**Solanum lycopersicum Cpn21 – Chaperonin 21**

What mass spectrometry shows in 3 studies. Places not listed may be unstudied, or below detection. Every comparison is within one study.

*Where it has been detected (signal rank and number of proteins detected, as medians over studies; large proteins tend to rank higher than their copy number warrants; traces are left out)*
  leaf  no. 86 of 2100 (1 study)
  stamen  no. 420 of 2100 (1 study)

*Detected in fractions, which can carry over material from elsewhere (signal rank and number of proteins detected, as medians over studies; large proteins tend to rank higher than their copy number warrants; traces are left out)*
  phloem exudate  no. 250 of 1900 (1 study)